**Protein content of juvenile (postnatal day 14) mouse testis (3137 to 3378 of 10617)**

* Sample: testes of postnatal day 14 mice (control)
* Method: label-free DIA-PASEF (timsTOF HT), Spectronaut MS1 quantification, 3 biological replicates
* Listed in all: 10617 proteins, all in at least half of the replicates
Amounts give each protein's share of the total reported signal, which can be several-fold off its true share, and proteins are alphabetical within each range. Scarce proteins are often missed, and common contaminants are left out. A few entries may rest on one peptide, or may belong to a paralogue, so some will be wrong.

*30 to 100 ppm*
Acaca (Acetyl-CoA carboxylase 1); Acad11 (Acyl-CoA dehydrogenase family member 11); Acd (Adrenocortical dysplasia protein); Acox3 (Peroxisomal acyl-coenzyme A oxidase 3); Acsl3 (Fatty acid CoA ligase Acsl3); Agk (Acylglycerol kinase, mitochondrial); Akap8l (A-kinase anchor protein 8-like); Aldh1l2 (Mitochondrial 10-formyltetrahydrofolate dehydrogenase).
Ampd2 (AMP deaminase 2); Anks1a (Ankyrin repeat and SAM domain-containing protein 1A); Anxa4 (Annexin A4); Aplp2 (Amyloid beta precursor-like protein 2); Arfgap3 (ADP-ribosylation factor GTPase-activating protein 3); Arhgap18 (Rho GTPase-activating protein 18); Arhgef11 (Rho guanine nucleotide exchange factor (GEF) 11); Arhgef18 (Rho guanine nucleotide exchange factor 18).
Arpc5 (Actin-related protein 2/3 complex subunit 5); Asf1a (Histone chaperone ASF1A); Asz1 (Ankyrin repeat, SAM and basic leucine zipper domain-containing protein 1); Atm (Serine-protein kinase ATM); Atp2b4 (Plasma membrane calcium-transporting ATPase 4); Atp5mc2/Atp5mc3/Atp5mc1 (ATP synthase F(0) complex subunit C2, mitochondrial); Atp6v1c1 (V-type proton ATPase subunit C 1); Atp7a (P-type Cu(+) transporter).
Auh (Methylglutaconyl-CoA hydratase, mitochondrial); Aurka (Aurora kinase A); Bbs7 (BBSome complex member BBS7); Bin2 (Bridging integrator 2); Bltp1 (Bridge-like lipid transfer protein family member 1); Brd7 (Bromodomain-containing protein 7); Bsdc1 (BSD domain-containing protein 1); Calhm2 (Calcium homeostasis modulator protein 2).
Caprin2 (Caprin-2); Cast (Calpastatin); Cavin2 (Caveolae-associated protein 2); Cbfb (Core-binding factor subunit beta); Ccdc22 (Coiled-coil domain-containing protein 22); Ccdc47 (PAT complex subunit CCDC47); Cdk5rap2 (CDK5 regulatory subunit-associated protein 2); Cenpv (Centromere protein V).
Cep170b (Centrosomal protein of 170 kDa protein B); Chd1l (Chromodomain-helicase-DNA-binding protein 1-like); Chlsn (Cholesin); Chmp1b1 (Charged multivesicular body protein 1B1); Clec12b (C-type lectin domain family 12 member B); Clip3 (CAP-Gly domain-containing linker protein 3); Cnn1 (Calponin-1); Cnot1 (CCR4-NOT transcription complex subunit 1).
Cobll1 (Cordon-bleu protein-like 1); Col6a2 (Collagen alpha-2(VI) chain); Coro1a (Coronin-1A); Cox6c (Cytochrome c oxidase subunit 6C); Crat (Carnitine O-acetyltransferase); Crtap (Cartilage-associated protein); Cryzl1 (Quinone oxidoreductase-like protein 1); Cryzl2 (Quinone oxidoreductase-like protein 2).
Cul5 (Cullin-5); Dctn6 (Dynactin subunit 6); Ddhd2 (Triacylglycerol hydrolase DDHD2); Ddx21 (Nucleolar RNA helicase 2); Ddx41 (Probable ATP-dependent RNA helicase DDX41); Des (Desmin); Dido1 (Death-inducer obliterator 1); Dip2b (Disco-interacting protein 2 homolog B).
Dlg1 (Disks large homolog 1); Dnajb6 (DnaJ homolog subfamily B member 6); Dthd1 (Death domain-containing 1); Dvl2 (Segment polarity protein dishevelled homolog DVL-2); Dynlt2b (Dynein light chain Tctex-type protein 2B); Echdc3 (Enoyl-CoA hydratase domain-containing protein 3, mitochondrial); Ehd1 (EH domain-containing protein 1); Ehd4 (EH domain-containing protein 4).
Ei24 (Etoposide-induced protein 2.4); Eml2 (Echinoderm microtubule-associated protein-like 2); Eml3 (Echinoderm microtubule-associated protein-like 3); Enah (Protein enabled homolog); Enpp2 (Autotaxin); Eny2 (Transcription and mRNA export factor ENY2); Ergic3 (Endoplasmic reticulum-Golgi intermediate compartment protein 3); Eri3 (ERI1 exoribonuclease 3).
Erlin2 (Erlin-2); Exosc2 (Exosome complex component RRP4); Exosc6 (Exosome complex component MTR3); Fahd1 (Oxaloacetate tautomerase FAHD1, mitochondrial); Fdft1 (Squalene synthase); Fnta (Protein farnesyltransferase/geranylgeranyltransferase type-1 subunit alpha); Frg1 (Protein FRG1); Fsd1 (Fibronectin type III and SPRY domain-containing protein 1).
Gabpa (GA-binding protein alpha chain); Gm20498 (Cytochrome c oxidase assembly protein COX16 homolog, mitochondrial); Gml2 (Glycosylphosphatidylinositol-anchored molecule-like 2); Gns (N-acetylglucosamine-6-sulfatase); Golph3l (Golgi phosphoprotein 3-like); Gpc4 (Glypican-4); Gpd1l (Glycerol-3-phosphate dehydrogenase 1-like protein); Grb10 (Growth factor receptor-bound protein 10).
Gtf2h2 (General transcription factor IIH subunit 2); Hcfc2 (Host cell factor 2); Hdhd3 (Haloacid dehalogenase-like hydrolase domain-containing protein 3); Heatr3 (HEAT repeat-containing protein 3); Hspa1a (Heat shock 70 kDa protein 1A); Hycc1 (Hyccin); Ift52 (Intraflagellar transport protein 52 homolog); Ik (Protein Red).
Irf2bp2 (Interferon regulatory factor 2-binding protein 2); Iscu (Iron-sulfur cluster assembly enzyme ISCU); Itga1 (Integrin alpha-1); Itsn2 (Intersectin-2); Kdm2a (Lysine-specific demethylase 2A); Kif1c (Kinesin-like protein KIF1C); Kifc1 (Kinesin-like protein KIFC1); Kirrel1 (Kin of IRRE-like protein 1).
Kit (Mast/stem cell growth factor receptor Kit); Kri1 (Protein KRI1 homolog); Lamb1 (Laminin subunit beta-1); Larp4b (La-related protein 4B); Lman2l (VIP36-like protein); Lmod1 (Leiomodin-1); Lpin2 (Phosphatidate phosphatase LPIN2); Lsm7 (U6 snRNA-associated Sm-like protein LSm7).
Mageb6b2 (MAGE family member B6B1); Map3k4 (Mitogen-activated protein kinase kinase kinase 4); Map3k7 (Mitogen-activated protein kinase kinase kinase 7); Mbd2 (Methyl-CpG-binding domain protein 2); Mbd3 (Methyl-CpG-binding domain protein 3); Mfap1a/Mfap1b (Microfibrillar-associated protein 1A); Mib2 (E3 ubiquitin-protein ligase MIB2); Mmp14 (Matrix metalloproteinase-14).
Mnat1 (CDK-activating kinase assembly factor MAT1); Mrpl45 (Large ribosomal subunit protein mL45); Mtfr1l (Mitochondrial fission regulator 1-like); Mtmr6 (Phosphatidylinositol-3,5-bisphosphate 3-phosphatase MTMR6); Mtr (Methionine synthase); Mtx1 (Metaxin-1); Myd88 (Myeloid differentiation primary response protein MyD88); Myo1a (Unconventional myosin-Ia).
Myo9b (Unconventional myosin-IXb); N4bp3 (NEDD4-binding protein 3); Nacc2 (Nucleus accumbens-associated protein 2); Nagk (N-acetyl-D-glucosamine kinase); Nat10 (RNA cytidine acetyltransferase); Ncbp2 (Nuclear cap-binding protein subunit 2); Ndufa13 (NADH dehydrogenase [ubiquinone] 1 alpha subcomplex subunit 13); Necap1 (Adaptin ear-binding coat-associated protein 1).
Nelfa (Negative elongation factor A); Nelfb (Negative elongation factor B); Nfs1 (Cysteine desulfurase); Nif3l1 (NIF3-like protein 1); Nol6 (Nucleolar protein 6); Nr2c2ap (Nuclear receptor 2C2-associated protein); Nt5c3a (Cytosolic 5'-nucleotidase 3A); Ntmt1 (N-terminal Xaa-Pro-Lys N-methyltransferase 1).
Nup58 (Nucleoporin p58/p45); Oard1 (ADP-ribose glycohydrolase OARD1); Osbpl1a (Oxysterol-binding protein-related protein 1); P33monox (Putative monooxygenase p33MONOX); P4ha2 (procollagen-proline 4-dioxygenase); Pacsin2 (Protein kinase C and casein kinase substrate in neurons protein 2); Palm (Paralemmin-1); Pan2 (PAN2-PAN3 deadenylation complex catalytic subunit Pan2).
Parg (poly(ADP-ribose) glycohydrolase); Parn (Poly(A)-specific ribonuclease PARN); Pcgf1 (Polycomb group RING finger protein 1); Pcid2 (PCI domain-containing protein 2); Pdk2 ([Pyruvate dehydrogenase (acetyl-transferring)] kinase isozyme 2, mitochondrial); Pdlim5 (PDZ and LIM domain protein 5); Pex1 (Peroxisomal ATPase PEX1); Pfkfb2 (6-phosphofructo-2-kinase/fructose-2,6-bisphosphatase 2).
Pfkm (ATP-dependent 6-phosphofructokinase, muscle type); Pik3r2 (Phosphatidylinositol 3-kinase regulatory subunit beta); Pkn1 (Serine/threonine-protein kinase N1); Plekha5 (Pleckstrin homology domain-containing, family A member 5); Pmm1 (Phosphomannomutase 1); Pnpla8 (Calcium-independent phospholipase A2-gamma); Pnpt1 (Polyribonucleotide nucleotidyltransferase 1, mitochondrial); Pofut1 (GDP-fucose protein O-fucosyltransferase 1).
Ppfibp2 (Liprin-beta-2); Pqbp1 (Polyglutamine-binding protein 1); Prpf38a (Pre-mRNA-splicing factor 38A); Ptprk (Receptor-type tyrosine-protein phosphatase kappa); Pvalb (Parvalbumin alpha); Qrich1 (Transcriptional regulator QRICH1); Racgap1 (Rac GTPase-activating protein 1); Rai14 (Ankycorbin).
Rasal2 (RAS protein activator-like 2); Rbm15b (Putative RNA-binding protein 15B); Rbm19 (Probable RNA-binding protein 19); Rbm45 (RNA-binding protein 45); Rcor2 (REST corepressor 2); Rhot2 (Mitochondrial Rho GTPase 2); Rhox13 (Homeobox protein Rhox13); Rida (2-iminobutanoate/2-iminopropanoate deaminase).
Rnf7 (RING-box protein 2); Rpap3 (RNA polymerase II-associated protein 3); Rprd1b (Regulation of nuclear pre-mRNA domain-containing protein 1B); Rufy3 (Protein RUFY3); Samd4b (Protein Smaug homolog 2); Scamp1 (Secretory carrier-associated membrane protein 1); Sec22a (Vesicle-trafficking protein SEC22a); Seh1l (Nucleoporin SEH1).
Selenoh (Selenoprotein H); Slc12a9 (Solute carrier family 12 member 9); Slc25a24 (Mitochondrial adenyl nucleotide antiporter SLC25A24); Slc27a6 (Long-chain fatty acid transport protein 6); Snx7 (Sorting nexin-7); Sorbs3 (Sorbs3 protein); Spart (Spartin); Ssx2ip (Afadin- and alpha-actinin-binding protein).
Star (Steroidogenic acute regulatory protein, mitochondrial); Stat3 (Signal transducer and activator of transcription 3); Supt4h1a/Supt4h1b (Transcription elongation factor SPT4-A); Sync (Syncoilin); Syne1 (Nesprin-1); Tacc2 (Transforming acidic coiled-coil-containing protein 2); Tbc1d17 (TBC1 domain family member 17); Tecr (Very-long-chain enoyl-CoA reductase).
Tesmin (Tesmin); Thoc6 (THO complex subunit 6 homolog); Tjp2 (Tight junction protein 2); Tmem131l (Transmembrane protein 131-like); Tns1 (Tensin 1); Tor1a (Torsin-1A); Tox4 (TOX high mobility group box family member 4); Trim3 (Tripartite motif-containing protein 3).
Tsen15 (tRNA-splicing endonuclease subunit Sen15); Ttc33 (Tetratricopeptide repeat protein 33); Tubb2b (Tubulin beta-2B chain); Ubac1 (Ubiquitin-associated domain-containing protein 1); Uvrag (UV radiation resistance-associated protein); Virma (Protein virilizer homolog); Vnn3 (Vascular non-inflammatory molecule 3); Vps13d (Vacuolar protein sorting 13D).
Vrk1 (Serine/threonine-protein kinase VRK1); Wapl (Wings apart-like protein homolog); Wasf1 (Actin-binding protein WASF1); Wdr18 (WD repeat-containing protein 18); Wdr73 (Integrator complex assembly factor WDR73); Wdr76 (WD repeat-containing protein 76); Wipf3 (WAS/WASL-interacting protein family member 3); Wipi1 (WD repeat domain phosphoinositide-interacting protein 1).
Zbtb2 (Zinc finger and BTB domain-containing 2); Zfr (Zinc finger RNA-binding protein).